# Histone-lysine N-methyltransferase SMYD3 (Smyd3) in Mus musculus

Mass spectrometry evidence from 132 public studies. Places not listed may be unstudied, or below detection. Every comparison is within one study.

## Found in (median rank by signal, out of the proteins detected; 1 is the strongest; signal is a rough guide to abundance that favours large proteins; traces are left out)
immortalized macrophages; no. 1500 of 4900 (1 study)
T cells; no. 2300 of 7400 (1 study)
MII oocytes; no. 1900 of 5200 (2 studies, 1600 to 2300)
late 1-cell embryo; no. 2000 of 5200 (2 studies, 2000 to 2100)
BMA3.1A7 cells; no. 2300 of 5500 (1 study)
embryonic cerebral cortex; no. 2500 of 6200 (2 studies, 1500 to 3500)
lens fiber cells; no. 1500 of 2300 (1 study)
immortalized bone marrow-derived macrophages; no. 2500 of 5700 (2 studies, 2300 to 2600)
late 2-cell embryo; no. 2400 of 5200 (2 studies)
lymph node T cells; no. 2900 of 7000 (1 study)
hypothalamus; no. 3100 of 7100 (3 studies, 1300 to 3300)
spermatogonia; no. 3100 of 7300 (1 study)
quadriceps muscle; no. 2200 of 3600 (1 study)
bone marrow monocytes; no. 2400 of 4200 (1 study)
IMG microglial cells; no. 3300 of 7700 (2 studies, 3000 to 3600)
skeletal muscle; no. 2300 of 3700 (1 study)
spinal cord neural stem cells; no. 2800 of 5400 (1 study)
spermatocytes; no. 3300 of 7000 (1 study)
Paneth cells (Mus musculus with Salmonella enterica); no. 2700 of 4600 (1 study)
Paneth cells; no. 2700 of 4600 (1 study)
primary neurons; no. 3900 of 9200 (1 study)
embryonic stem cells; no. 3000 of 5300 (15 studies, middle half 2400 to 3300)
CD8+ T cells; no. 3400 of 6800 (8 studies, middle half 2800 to 3800)
embryo head; no. 3600 of 7400 (1 study)
preCFU-E bone marrow progenitors; no. 2900 of 4400 (1 study)
frontal cortex; no. 3300 of 5400 (2 studies, 2400 to 4100)
gastruloids; no. 3200 of 5000 (1 study)
NIH-3T3 cells; no. 3500 of 6200 (2 studies, 3400 to 3700)
cortical neurons; no. 3500 of 6000 (5 studies, 3200 to 5200)
prefrontal cortex; no. 3200 of 4900 (2 studies, 2900 to 3500)
activated splenocytes; no. 3300 of 5000 (1 study)
cardiac outflow tract; no. 3700 of 6200 (1 study)
posterior presomitic mesoderm; no. 4000 of 7400 (1 study)
BV-2 cells; no. 3700 of 6200 (3 studies, 2200 to 4100)
Hoxb8 progenitor cells; no. 3300 of 4800 (1 study)
cytotoxic T cells; no. 3900 of 6800 (3 studies, 2700 to 4000)
round spermatids; no. 4000 of 7000 (1 study)
hippocampal neurons; no. 4100 of 7300 (2 studies, 3900 to 4300)
J774A.1 cells; no. 3700 of 5900 (1 study)
B cells; no. 4200 of 7500 (1 study)
ovary; no. 4000 of 6900 (2 studies, 3800 to 4300)
Th2 cells; no. 4100 of 7200 (1 study)
RAW264.7 cells; no. 3800 of 6200 (1 study)
brain; no. 4200 of 7500 (11 studies, middle half 4100 to 5200)
cortex; no. 4000 of 6700 (1 study)
LLC cells; no. 3700 of 5500 (1 study)
activated B cells; no. 4400 of 7800 (2 studies, 4000 to 4800)
ML-1 cells; no. 4300 of 7100 (1 study)
hematopoietic progenitor cells; no. 4100 of 6600 (1 study)
kidney; no. 4200 of 6800 (1 study)
subcutaneous adipose tissue; no. 4800 of 8700 (1 study)
Hepa 1-6 cells; no. 4600 of 7800 (1 study)
blood progenitor cells; no. 4700 of 8300 (1 study)
somites; no. 4500 of 7500 (1 study)
striatum; no. 4600 of 7700 (2 studies, 4000 to 5100)
anterior presomitic mesoderm; no. 4600 of 7500 (1 study)
CD4+ T cells; no. 4500 of 7100 (3 studies, 3700 to 5300)
visceral adipose tissue; no. 5000 of 8700 (1 study)
bone marrow-derived macrophages; no. 4500 of 7100 (2 studies, 4000 to 5100)
embryonic fibroblasts; no. 4700 of 7600 (6 studies, 3600 to 5700)
thymus; no. 4800 of 7900 (2 studies, 4300 to 5300)
testis; no. 5000 of 8600 (3 studies, 4400 to 5600)
hippocampus; no. 4400 of 6700 (4 studies, 2700 to 4600)
retina; no. 4700 of 7300 (3 studies, 3000 to 5000)
cerebral cortex; no. 5300 of 8600 (1 study)
pancreatic cancer cells; no. 4800 of 7100 (1 study)
liver; no. 5000 of 7200 (3 studies, 2800 to 7100)
thalamus; no. 5800 of 8800 (1 study)
spinal cord macrophages; no. 5700 of 8400 (1 study)

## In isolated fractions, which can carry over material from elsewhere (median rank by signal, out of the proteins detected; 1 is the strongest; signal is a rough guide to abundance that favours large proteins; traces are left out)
bone marrow, cytoplasm; no. 2200 of 8000 (1 study)

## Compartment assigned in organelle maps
cytoplasm; liver

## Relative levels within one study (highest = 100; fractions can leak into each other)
late 1-cell embryo 100, MII oocytes 81, late 2-cell embryo 71, blastocyst 62, down to morula 26
BV-2 cells 100, cultured microglia 40, microglia 15
fractions of neural stem cells: cytosol 100, whole 54, nucleus 41

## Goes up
activated vs naive, in primary B cells from mouse lymph nodes: 3.2-fold (n=3)
anti-IgM (40 h) vs naive, in B cells purified from lymph nodes of adult C57BL/6 mice: 1.6-fold (n=3)
anti-IgM + anti-CD40 (40 h) vs naive, in B cells purified from lymph nodes of adult C57BL/6 mice: 1.7-fold (n=3)
CD3/CD28 stimulation for 48 h vs not stimulated, Foxk1 knockout, in CD8+ T cells from wild-type mice: 2.6-fold (n=4)
day 3 vs day 0 of reprogramming, CYLD-deficient, in mouse embryonic fibroblasts and early iPSC colonies during reprogramming with Yamanaka factors: 2.2-fold (n=3)
Lonp1 siRNA knockdown (48 h) vs non-targeting siRNA, in immortalized mouse embryonic fibroblasts: quantified only in LONP1 KD (n=3)
Lsd1 knockout vs wild type, in mouse CCE embryonic stem cells: 1.9-fold (n=4)
osmotic stress (sucrose 450 mosm/L, 24 h) vs control medium, both Bpgm knockdown, in mouse embryonic fibroblast (MEF) cells: 2-fold (n=5)
24 h activation with anti-CD3/CD28 vs resting, young mice, in naive CD4+ T cells purified from spleens of mice: 2.4-fold (n=3)
activin A vs control, in in vitro differentiated Th17 cells from mouse: 1.3-fold (n=6)

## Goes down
Myc knockout vs control, in splenic follicular B cells from mice, sorted and activated in culture with anti-IgM and IL-4 for 24 h: 2.4-fold (n=3)
4 weeks vs 1 week of age, in brain of C57BL/6J mice: 2.1-fold (n=9)
FOXK1 overexpression vs empty vector, both activated with CD3/CD28 for 24 h, in primary CD4+ T cells from mice transduced with a Foxk1 vector vs primary CD4+ T cells from mice transduced with an empty vector: 1.5-fold (n=4)
FOXK1 overexpression vs empty vector, both activated with CD3/CD28 for 48 h, in primary CD4+ T cells from mice transduced with a Foxk1 vector vs primary CD4+ T cells from mice transduced with an empty vector: 1.5-fold (n=4)
wild-type C. rodentium-attached cells (6 dpi) vs uninfected, in EpCAM+ colonic epithelial cells sorted from distal colon of C57BL/6 mice: 1.4-fold (n=3)
CRM12 C. rodentium-attached cells (6 dpi) vs uninfected, in EpCAM+ colonic epithelial cells sorted from distal colon of C57BL/6 mice: 1.4-fold (n=3)
48 h of epiblast-like cell induction vs untreated, in mouse embryonic stem cells (E14TG2a) differentiated towards epiblast-like cells: 2-fold (n=4)
72 h of epiblast-like cell induction vs untreated, in mouse embryonic stem cells (E14TG2a) differentiated towards epiblast-like cells: 1.6-fold (n=4)
epiblast-like stem cells (72 h) vs 2iL ground state, in mouse E14Tg2a embryonic stem cells: 1.7-fold (n=3)
2iL to serum/LIF for 1 day vs 2iL, in mouse E14Tg2a embryonic stem cells: 1.6-fold (n=3)
wild-type LSD1 rescue vs Lsd1 knockout, in mouse CCE embryonic stem cells: 1.8-fold (n=4)
catalytic-mutant LSD1 (A540E/K662A) rescue vs Lsd1 knockout, in mouse CCE embryonic stem cells: 1.4-fold (n=4)
epiblast-like cells (48 h differentiation) vs naive embryonic stem cells, both wild type, in epiblast-like cells differentiated for 48 h from mouse J1 embryonic stem cells vs naive mouse J1 embryonic stem cells cultured in 2i/LIF: 1.9-fold (n=3)
48 h vs 0 h, in mouse embryonic stem cell-derived gastruloids: 2.1-fold (n=3)
72 h vs 0 h, in mouse embryonic stem cell-derived gastruloids: 1.6-fold (n=3)
Ndufs4 knockout vs non-targeting control, in allograft tumors of mouse melanoma cells grown in C57BL/6 mice: 1.5-fold (n=4)
morula vs 8-cell embryo, in mouse oocytes and preimplantation embryos: 1.7-fold (n=3)
early pachytene vs zygotene spermatocytes, in sorted male germ cells from mouse testis: 2-fold (n=3)
cold (5 °C) vs thermoneutral (30 °C), 3 weeks, in subcutaneous white adipose tissue of male C57BL/6J mice: 1.8-fold (n=5)

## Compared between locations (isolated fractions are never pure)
nucleus vs cytosol, in mouse neural stem cells: 2.4-fold lower (n=4)